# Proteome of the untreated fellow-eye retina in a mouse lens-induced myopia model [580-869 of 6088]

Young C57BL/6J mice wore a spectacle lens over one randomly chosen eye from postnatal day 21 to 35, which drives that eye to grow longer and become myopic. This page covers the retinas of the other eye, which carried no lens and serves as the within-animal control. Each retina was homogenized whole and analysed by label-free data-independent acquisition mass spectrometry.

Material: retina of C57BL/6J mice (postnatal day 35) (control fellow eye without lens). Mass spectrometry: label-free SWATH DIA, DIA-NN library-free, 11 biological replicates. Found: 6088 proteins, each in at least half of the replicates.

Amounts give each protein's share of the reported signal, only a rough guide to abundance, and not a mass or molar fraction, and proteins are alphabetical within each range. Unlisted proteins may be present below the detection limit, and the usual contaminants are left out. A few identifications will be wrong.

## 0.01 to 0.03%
gene name	protein
Aars1	Alanine--tRNA ligase, cytoplasmic
Acad9	Complex I assembly factor ACAD9, mitochondrial
Acadm	Medium-chain specific acyl-CoA dehydrogenase, mitochondrial
Acot13	Acyl-coenzyme A thioesterase 13
Acsl1	Long-chain-fatty-acid--CoA ligase 1
Actn4	Alpha-actinin-4
Actr2	Actin-related protein 2
Actr3	Actin-related protein 3
Acyp1	Acylphosphatase-1
Add3	Gamma-adducin
Adsl	Adenylosuccinate lyase
Akr1a1	Aldo-keto reductase family 1 member A1
Akr1e2	1,5-anhydro-D-fructose reductase
Aldh2	Aldehyde dehydrogenase, mitochondrial
Ap2s1	AP-2 complex subunit sigma
Apex1	DNA repair nuclease/redox regulator APEX1
Apoo	MICOS complex subunit Mic26
Arf5	ADP-ribosylation factor 5
Arhgap1	Rho GTPase-activating protein 1
Arl6	ADP-ribosylation factor-like protein 6
Arl6ip5	PRA1 family protein 3
Arpc1a	Actin-related protein 2/3 complex subunit 1A
Arpc2	Actin-related protein 2/3 complex subunit 2
Arpc3	Actin-related protein 2/3 complex subunit 3
Ass1	Argininosuccinate synthase
Atp2a2	Sarcoplasmic/endoplasmic reticulum calcium ATPase 2
Atp6v0d1	V-type proton ATPase subunit d 1
Atp6v1c1	V-type proton ATPase subunit C 1
Bcat1	Branched-chain-amino-acid aminotransferase, cytosolic
Bin1	Myc box-dependent-interacting protein 1
Bpnt1	3'(2'),5'-bisphosphate nucleotidase 1
Bub3	Mitotic checkpoint protein BUB3
C2cd2l	Phospholipid transfer protein C2CD2L
Camk2b	Calcium/calmodulin-dependent protein kinase type II subunit beta
Capzb	F-actin-capping protein subunit beta
Cbx1	Chromobox protein homolog 1
Ccar2	Cell cycle and apoptosis regulator protein 2
Cdc5l	Cell division cycle 5-like protein
Celf2	CUGBP Elav-like family member 2
Chchd2	Coiled-coil-helix-coiled-coil-helix domain-containing protein 2
Chchd3	MICOS complex subunit Mic19
Chd4	Chromodomain-helicase-DNA-binding protein 4
Chmp2a	Charged multivesicular body protein 2a
Cmas	N-acylneuraminate cytidylyltransferase
Cmpk1	UMP-CMP kinase
Cnrip1	CB1 cannabinoid receptor-interacting protein 1
Cntn1	Contactin-1
Cops5	COP9 signalosome complex subunit 5
Cops6	COP9 signalosome complex subunit 6
Crabp1	Cellular retinoic acid-binding protein 1
Crocc	Rootletin
Cryab	Alpha-crystallin B chain
Crybb2	Beta-crystallin B2
Crybb3	Beta-crystallin B3
Crygd	Gamma-crystallin D
Crygs	Gamma-crystallin S
Cryz	Quinone oxidoreductase
Csnk2a1	Casein kinase II subunit alpha
Csnk2b	Casein kinase II subunit beta
Cstb	Cystatin-B
Cyb5r3	NADH-cytochrome b5 reductase 3
Dars1	Aspartate--tRNA ligase, cytoplasmic
Dazap1	DAZ-associated protein 1
Dcps	m7GpppX diphosphatase
Dctn2	Dynactin subunit 2
Ddost	Dolichyl-diphosphooligosaccharide--protein glycosyltransferase 48 kDa subunit
Ddx3x	ATP-dependent RNA helicase DDX3X
Dhx15	ATP-dependent RNA helicase DHX15
Dnajc5	DnaJ homolog subfamily C member 5
Dnajc8	DnaJ homolog subfamily C member 8
Dnm1l	Dynamin-1-like protein
Dync1li1	Cytoplasmic dynein 1 light intermediate chain 1
Eef1d	Elongation factor 1-delta
Eif2s1	Eukaryotic translation initiation factor 2 subunit 1
Eif2s3x	Eukaryotic translation initiation factor 2 subunit 3, X-linked
Eif4a2	Eukaryotic initiation factor 4A-II
Eif4b	Eukaryotic translation initiation factor 4B
Eif4h	Eukaryotic translation initiation factor 4H
Eif5a	Eukaryotic translation initiation factor 5A-1
Epb41l3	Band 4.1-like protein 3
Erlin2	Erlin-2
Etfa	Electron transfer flavoprotein subunit alpha, mitochondrial
Etfb	Electron transfer flavoprotein subunit beta
Ezr	Ezrin
Faim	Fas apoptotic inhibitory molecule 1
Fam162a	Protein FAM162A
Fam98b	Protein FAM98B
Farsa	Phenylalanine--tRNA ligase alpha subunit
Farsb	Phenylalanine--tRNA ligase beta subunit
Fbl	rRNA 2'-O-methyltransferase fibrillarin
Fdps	Farnesyl pyrophosphate synthase
Fen1	Flap endonuclease 1
Fubp1	Far upstream element-binding protein 1
Fxr1	RNA-binding protein FXR1
G3bp2	Ras GTPase-activating protein-binding protein 2
G6pdx	Glucose-6-phosphate 1-dehydrogenase X
Gatd3	Glutamine amidotransferase-like class 1 domain-containing protein 3, mitochondrial
Gfap	Glial fibrillary acidic protein
Glod4	Glyoxalase domain-containing protein 4
Gls	Glutaminase kidney isoform, mitochondrial
Gnat2	Guanine nucleotide-binding protein G(t) subunit alpha-2
Gnaz	Guanine nucleotide-binding protein G(z) subunit alpha
Gphn	Gephyrin
Gpm6b	Neuronal membrane glycoprotein M6-b
Gps1	COP9 signalosome complex subunit 1
Gsta4	Glutathione S-transferase A4
Gstm1	Glutathione S-transferase Mu 1
Gucy2e	Retinal guanylyl cyclase 1
H1-3	Histone H1.3
Hadha	Trifunctional enzyme subunit alpha, mitochondrial
Hadhb	Trifunctional enzyme subunit beta, mitochondrial
Hagh	Hydroxyacylglutathione hydrolase, mitochondrial
Hdhd2	Haloacid dehalogenase-like hydrolase domain-containing protein 2
Hnrnph2	Heterogeneous nuclear ribonucleoprotein H2
Hnrnpll	Heterogeneous nuclear ribonucleoprotein L-like
Hsdl1	Inactive hydroxysteroid dehydrogenase-like protein 1
Hspa12a	Heat shock 70 kDa protein 12A
Ilf2	Interleukin enhancer-binding factor 2
Impdh2	Inosine-5'-monophosphate dehydrogenase 2
Impg1	Interphotoreceptor matrix proteoglycan 1
Itpa	Inosine triphosphate pyrophosphatase
Kars1	Lysine--tRNA ligase
Kif5b	Kinesin-1 heavy chain
Kpnb1	Importin subunit beta-1
Lasp1	LIM and SH3 domain protein 1
Lgalsl	Galectin-related protein
Lman1	Protein ERGIC-53
Lrrc59	Leucine-rich repeat-containing protein 59
Lsm4	U6 snRNA-associated Sm-like protein LSm4
Lsm8	U6 snRNA-associated Sm-like protein LSm8
Luc7l2	Putative RNA-binding protein Luc7-like 2
Magoh/Magohb	Protein mago nashi homolog
Map2k1	Dual specificity mitogen-activated protein kinase kinase 1
Mapk1	Mitogen-activated protein kinase 1
Mapre2	Microtubule-associated protein RP/EB family member 2
Mapt	Microtubule-associated protein tau
Me1	NADP-dependent malic enzyme
Mecp2	Methyl-CpG-binding protein 2
Memo1	Protein MEMO1
Mpc2	Mitochondrial pyruvate carrier 2
Mpdu1	Mannose-P-dolichol utilization defect 1 protein
Mpp2	MAGUK p55 subfamily member 2
Msi1	RNA-binding protein Musashi homolog 1
Msi2	RNA-binding protein Musashi homolog 2
Msn	Moesin
Mtch1	Mitochondrial carrier homolog 1
Mtch2	Mitochondrial carrier homolog 2
Myh10	Myosin-10
Myl12b	Myosin regulatory light chain 12B
Nap1l1	Nucleosome assembly protein 1-like 1
Napg	Gamma-soluble NSF attachment protein
Nars1	Asparagine--tRNA ligase, cytoplasmic
Ndrg2	Protein NDRG2
Ndufa10	NADH dehydrogenase [ubiquinone] 1 alpha subcomplex subunit 10, mitochondrial
Ndufa2	NADH dehydrogenase [ubiquinone] 1 alpha subcomplex subunit 2
Ndufa5	NADH dehydrogenase [ubiquinone] 1 alpha subcomplex subunit 5
Ndufa8	NADH dehydrogenase [ubiquinone] 1 alpha subcomplex subunit 8
Ndufa9	NADH dehydrogenase [ubiquinone] 1 alpha subcomplex subunit 9, mitochondrial
Ndufb10	NADH dehydrogenase [ubiquinone] 1 beta subcomplex subunit 10
Ndufb3	NADH dehydrogenase [ubiquinone] 1 beta subcomplex subunit 3
Ndufb4	NADH dehydrogenase [ubiquinone] 1 beta subcomplex subunit 4
Ndufb6	NADH dehydrogenase [ubiquinone] 1 beta subcomplex subunit 6
Ndufc2	NADH dehydrogenase [ubiquinone] 1 subunit C2
Ndufs7	NADH dehydrogenase [ubiquinone] iron-sulfur protein 7, mitochondrial
Ndufv2	NADH dehydrogenase [ubiquinone] flavoprotein 2, mitochondrial
Necap1	Adaptin ear-binding coat-associated protein 1
Nme2	Nucleoside diphosphate kinase B
Nop56	Nucleolar protein 56
Nptn	Neuroplastin
Nudt21	Cleavage and polyadenylation specificity factor subunit 5
Nudt3	Diphosphoinositol polyphosphate phosphohydrolase 1
Oat	Ornithine aminotransferase, mitochondrial
Pabpn1	Polyadenylate-binding protein 2
Pafah1b1	Platelet-activating factor acetylhydrolase IB subunit beta
Pafah1b3	Platelet-activating factor acetylhydrolase IB subunit alpha1
Pcp4	Calmodulin regulator protein PCP4
Pdia6	Protein disulfide-isomerase A6
Pfas	Phosphoribosylformylglycinamidine synthase
Pfkm	ATP-dependent 6-phosphofructokinase, muscle type
Pgm2l1	Glucose 1,6-bisphosphate synthase
Pgp	Glycerol-3-phosphate phosphatase
Pgrmc1	Membrane-associated progesterone receptor component 1
Phyhipl	Phytanoyl-CoA hydroxylase-interacting protein-like
Pitpna	Phosphatidylinositol transfer protein alpha isoform
Pitpnm1	Membrane-associated phosphatidylinositol transfer protein 1
Ppid	Peptidyl-prolyl cis-trans isomerase D
Ppil1	Peptidyl-prolyl cis-trans isomerase-like 1
Ppm1a	Protein phosphatase 1A
Ppme1	Protein phosphatase methylesterase 1
Ppp1cb	Serine/threonine-protein phosphatase PP1-beta catalytic subunit
Ppp1r7	Protein phosphatase 1 regulatory subunit 7
Ppp2ca	Serine/threonine-protein phosphatase 2A catalytic subunit alpha isoform
Ppp3ca	Protein phosphatase 3 catalytic subunit alpha
Prkar2a	cAMP-dependent protein kinase type II-alpha regulatory subunit
Prkca	Protein kinase C alpha type
Prkcb	Protein kinase C beta type
Prkcsh	Glucosidase 2 subunit beta
Prpf8	Pre-mRNA-processing-splicing factor 8
Prps1	Ribose-phosphate pyrophosphokinase 1
Prxl2a	Peroxiredoxin-like 2A
Psat1	Phosphoserine aminotransferase
Psma2	Proteasome subunit alpha type-2
Psma3	Proteasome subunit alpha type-3
Psma5	Proteasome subunit alpha type-5
Psmb3	Proteasome subunit beta type-3
Psmb5	Proteasome subunit beta type-5
Psmb7	Proteasome subunit beta type-7
Psmd14	26S proteasome non-ATPase regulatory subunit 14
Psmd5	26S proteasome non-ATPase regulatory subunit 5
Psmd8	26S proteasome non-ATPase regulatory subunit 8
Ptpa	Serine/threonine-protein phosphatase 2A activator
Purb	Transcriptional regulator protein Pur-beta
Pycr3	Pyrroline-5-carboxylate reductase 3
Pygb	Glycogen phosphorylase, brain form
Rab10	Ras-related protein Rab-10
Rab18	Ras-related protein Rab-18
Rab3c	Ras-related protein Rab-3C
Rab6a	Ras-related protein Rab-6A
Rbbp9	Serine hydrolase RBBP9
Rbm14	RNA-binding protein 14
Rbm39	RNA-binding protein 39
Rhot1	Mitochondrial Rho GTPase 1
Rpl17	Large ribosomal subunit protein uL22
Rpl18	Large ribosomal subunit protein eL18
Rpl18a	Large ribosomal subunit protein eL20
Rpl23	Large ribosomal subunit protein uL14
Rpl23a	Large ribosomal subunit protein uL23
Rpl35	Large ribosomal subunit protein uL29
Rpl4	Large ribosomal subunit protein uL4
Rpn1	Dolichyl-diphosphooligosaccharide--protein glycosyltransferase subunit 1
Rprd1b	Regulation of nuclear pre-mRNA domain-containing protein 1B
Rps15	Small ribosomal subunit protein uS19
Rps23	Small ribosomal subunit protein uS12
Rps24	Small ribosomal subunit protein eS24
Rps27	Small ribosomal subunit protein eS27
Rps5	Small ribosomal subunit protein uS7
Rufy3	Protein RUFY3
Ruvbl2	RuvB-like 2
Sae1	SUMO-activating enzyme subunit 1
Safb	Scaffold attachment factor B1
Samm50	Sorting and assembly machinery component 50 homolog
Sap18	Histone deacetylase complex subunit SAP18
Scp2	Sterol carrier protein 2
Scrn1	Secernin-1
Sdhb	Succinate dehydrogenase [ubiquinone] iron-sulfur subunit, mitochondrial
Septin5	Septin-5
Septin6	Septin-6
Septin7	Septin-7
Septin8	Septin-8
Sf3a3	Splicing factor 3A subunit 3
Sf3b1	Splicing factor 3B subunit 1
Sf3b3	Splicing factor 3B subunit 3
Sfxn1	Sideroflexin-1
Sfxn5	Sideroflexin-5
Slc1a2	Excitatory amino acid transporter 2
Slc24a1	Sodium/potassium/calcium exchanger 1
Slc38a3	Sodium-coupled neutral amino acid transporter 3
Slc6a9	Sodium- and chloride-dependent glycine transporter 1
Snrpa	U1 small nuclear ribonucleoprotein A
Snrpg	Small nuclear ribonucleoprotein G
Snu13	NHP2-like protein 1
Snx12	Sorting nexin-12
Spr	Sepiapterin reductase
Sri	Sorcin
Ssb	Lupus La protein homolog
Suclg1	Succinate--CoA ligase [ADP/GDP-forming] subunit alpha, mitochondrial
Surf4	Surfeit locus protein 4
Tagln3	Transgelin-3
Tcea1	Transcription elongation factor A protein 1
Thyn1	Thymocyte nuclear protein 1
Tmem35a	Novel acetylcholine receptor chaperone
Tmx1	Thioredoxin-related transmembrane protein 1
Tomm70	Mitochondrial import receptor subunit TOM70
Top2b	DNA topoisomerase 2-beta
Tsn	Translin
Tsnax	Translin-associated protein X
Tsr2	Pre-rRNA-processing protein TSR2 homolog
Tufm	Elongation factor Tu, mitochondrial
Tulp1	Tubby-related protein 1
Uba2	SUMO-activating enzyme subunit 2
Ube2i	SUMO-conjugating enzyme UBC9
Ube2m	NEDD8-conjugating enzyme Ubc12
Uso1	General vesicular transport factor p115
Usp5	Ubiquitin carboxyl-terminal hydrolase 5
Vapa	Vesicle-associated membrane protein-associated protein A
Vps29	Vacuolar protein sorting-associated protein 29
Wars1	Tryptophan--tRNA ligase, cytoplasmic
Xpo1	Exportin-1
Ybx3	Y-box-binding protein 3
Yes1	Tyrosine-protein kinase Yes